# Duloxetine-induced protein changes in Roseburia intestinalis

Duloxetine is a serotonin–noradrenaline reuptake inhibitor antidepressant that can inhibit some gut bacteria at micromolar concentrations. Exponentially growing anaerobic Roseburia intestinalis cultures were split, and one portion was exposed to 50 µM duloxetine for four hours. It was compared with a portion from the same preculture that received DMSO vehicle.

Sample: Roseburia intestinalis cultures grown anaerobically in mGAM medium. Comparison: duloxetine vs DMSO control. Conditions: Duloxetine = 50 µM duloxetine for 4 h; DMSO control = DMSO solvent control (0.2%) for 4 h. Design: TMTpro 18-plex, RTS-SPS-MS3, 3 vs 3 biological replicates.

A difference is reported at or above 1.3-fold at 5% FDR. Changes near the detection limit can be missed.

Of 1745 proteins tested, 20 were higher and 25 lower in “Duloxetine” than in “DMSO control”.

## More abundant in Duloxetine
* panC, Pantothenate synthetase [2.3-fold, q=3e-07]
* panB, 3-methyl-2-oxobutanoate hydroxymethyltransferase [2.1-fold, q=5e-06]
* ROSINTL182_09542, Uncharacterized protein [2-fold, q=2e-06]
* ROSINTL182_09088, Uncharacterized protein [1.7-fold, q=5e-06]
* ROSINTL182_09399, Uncharacterized protein [1.6-fold, q=0.0002]
* ROSINTL182_08619, Uncharacterized protein [1.6-fold, q=0.001]
* ROSINTL182_08428, Alcohol dehydrogenase, iron-dependent [1.5-fold, q=1e-05]
* ROSINTL182_08825, Alpha amylase, catalytic domain protein [1.5-fold, q=9e-06]
* ROSINTL182_06165, Stage 0 sporulation protein A homolog [1.5-fold, q=5e-05]
* ROSINTL182_06169, RNA pseudouridine synthase [1.4-fold, q=0.01]
* ROSINTL182_09541, Peptidase C-terminal archaeal/bacterial domain-containing protein [1.4-fold, q=0.0001]
* ROSINTL182_07882, Phosphocarrier, HPr family [1.4-fold, q=0.006]
* ROSINTL182_08763, Alpha amylase, catalytic domain protein [1.4-fold, q=0.008]
* ROSINTL182_09433, CLI_3235-class bacteriocin maturation radical SAM enzyme [1.4-fold, q=8e-05]
* ROSINTL182_06127, ABC transporter, ATP-binding protein [1.4-fold, q=0.004]
* ROSINTL182_08187, Uncharacterized protein [1.4-fold, q=0.004]
* ROSINTL182_07684, Glycosyl hydrolase family 3 N-terminal domain protein [1.4-fold, q=0.0005]
* ROSINTL182_09312, Putative translation elongation factor G [1.3-fold, q=0.004]
* ROSINTL182_09434, Peptide maturation system protein, TIGR04066 family [1.3-fold, q=0.003]
* ROSINTL182_06106, Flagellar biosynthesis protein FlgM [1.3-fold, q=0.008]

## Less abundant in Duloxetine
* ROSINTL182_05969, Glycosyltransferase, group 2 family protein [2.7-fold, q=1e-08]
* ROSINTL182_06091, Uncharacterized protein [1.8-fold, q=0.008]
* ROSINTL182_09279, Accessory gene regulator protein B [1.7-fold, q=6e-05]
* atpE, ATP synthase subunit c [1.6-fold, q=0.002]
* ROSINTL182_06293, Oleate hydratase [1.6-fold, q=0.001]
* ROSINTL182_08775, ABC transporter, ATP-binding protein [1.5-fold, q=0.007]
* ROSINTL182_06843, UPF0145 protein ROSINTL182_06843 [1.5-fold, q=9e-05]
* ROSINTL182_08649, Cytidylate kinase [1.5-fold, q=0.002]
* ROSINTL182_06369, Histidine kinase [1.5-fold, q=2e-05]
* fabZ, 3-hydroxyacyl-[acyl-carrier-protein] dehydratase [1.5-fold, q=0.001]
* ROSINTL182_06269, EDD domain protein, DegV family [1.5-fold, q=0.0003]
* fabHA, 3-oxoacyl-[acyl-carrier-protein] synthase 3 [1.4-fold, q=0.0005]
* ROSINTL182_06554, Glycosyltransferase, group 2 family protein [1.4-fold, q=0.02]
* ROSINTL182_06251, ABC transporter, ATP-binding protein [1.4-fold, q=0.009]
* atpF, ATP synthase subunit b [1.4-fold, q=0.0003]
* atpD, ATP synthase subunit beta [1.4-fold, q=0.0003]
* fabF, 3-oxoacyl-[acyl-carrier-protein] synthase 2 [1.4-fold, q=0.005]
* atpG, ATP synthase gamma chain [1.4-fold, q=5e-05]
* acpP, Acyl carrier protein [1.4-fold, q=7e-05]
* accD, Multifunctional fusion protein [1.4-fold, q=5e-05]
* ROSINTL182_06370, Stage 0 sporulation protein A homolog [1.4-fold, q=0.008]
* fabG, 3-oxoacyl-[acyl-carrier-protein] reductase [1.4-fold, q=0.003]
* fabD, Malonyl CoA-acyl carrier protein transacylase [1.3-fold, q=5e-05]
* ROSINTL182_05465, HDIG domain protein [1.3-fold, q=0.006]
* ROSINTL182_07834, Basic membrane protein [1.3-fold, q=0.003]

Fatty acid synthesis proteins decrease as a group: FabZ, FabF, FabG, FabD, FabH, acyl carrier protein and AccD. Several F-type ATP synthase subunits also decrease, while the pantothenate biosynthesis enzymes PanB and PanC roughly double. Some of these shifts are also seen in cells sampled just after dilution from overnight culture, so part of the response may reflect slowed growth.